**Sus scrofa TMOD2 (Tropomodulin 2) [A0A287BG70]**

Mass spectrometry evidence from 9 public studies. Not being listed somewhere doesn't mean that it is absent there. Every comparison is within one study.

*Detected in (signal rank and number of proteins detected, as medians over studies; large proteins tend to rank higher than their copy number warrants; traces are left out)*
  cerebral cortex — rank 400 of 4600 (1 study)
  caudate nucleus — rank 540 of 5100 (1 study)
  pancreatic ductal organoids — rank 1100 of 8300 (1 study)
  longissimus dorsi muscle — rank 1000 of 5100 (1 study)
  endometrium — rank 2100 of 5100 (1 study)
  lung — rank 3100 of 6100 (1 study)
  lung — rank 3000 of 4600 (1 study)
  pancreas — rank 3900 of 6900 (1 study)

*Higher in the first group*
  360 days vs 60 days of age — backfat of Ningxiang barrow pigs — 1.5× (n=3)
  antioxidant supplementation vs none, both on mycotoxin-contaminated diet — cytosolic fraction of kidney from weaned piglets — 1.7× (n=4)

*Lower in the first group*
  6 months vs 0 months old, small-body Lijiang pigs — longissimus dorsi muscle of small-body Lijiang pigs — 2.1× (n=3)